Chlamydomonas reinhardtii Carbamoyl phosphate synthase arginine-specific large chain, chloroplastic (CHLRE_08g358580v5)

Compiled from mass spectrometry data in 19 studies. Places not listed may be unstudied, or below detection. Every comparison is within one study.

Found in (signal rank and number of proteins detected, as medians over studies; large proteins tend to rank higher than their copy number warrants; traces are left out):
cultured cells [rank 140 of 2300 (15 studies, middle half 48 to 340)]

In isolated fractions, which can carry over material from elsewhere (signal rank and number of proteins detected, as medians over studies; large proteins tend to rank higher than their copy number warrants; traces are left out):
thylakoids, BN-PAGE gel region [rank 190 of 820 (1 study)]
cultured cells, thylakoids [rank 370 of 2200 (1 study)]
cultured cells, membranes [rank 350 of 1800 (1 study)]
cultured cells, extracellular vesicles [rank 330 of 1400 (1 study)]

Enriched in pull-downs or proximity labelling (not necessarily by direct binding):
anti-HA pull-downs of plastid ribosomes (uL5c-HA) from Chlamydomonas reinhardtii CC-1690 cells vs anti-HA pull-downs from Chlamydomonas reinhardtii CC-1690 cells without HA-tagged protein; uL5c-HA pull-down vs untagged control, both after 15 min at 40 °C: 5.1x (n=3)